Large ribosomal subunit protein uL18 (rpl18) in Methanococcus maripaludis

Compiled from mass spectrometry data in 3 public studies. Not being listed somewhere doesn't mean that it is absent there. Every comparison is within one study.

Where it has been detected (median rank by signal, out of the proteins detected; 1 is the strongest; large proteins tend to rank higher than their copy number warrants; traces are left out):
• cultured cells	no. 110 of 730 (3 studies, 86 to 130)
• cultured cells (Methanococcus maripaludis with Desulfovibrio vulgaris)	no. 260 of 3000 (1 study)

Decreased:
• syntrophic coculture of Methanococcus maripaludis and Desulfovibrio vulgaris; HR2 coculture sample 300 vs ancestral coculture: 1.9-fold (n=5)
• syntrophic coculture of Methanococcus maripaludis and Desulfovibrio vulgaris; HR2 coculture sample 1000 vs ancestral coculture: 2.4-fold (n=5)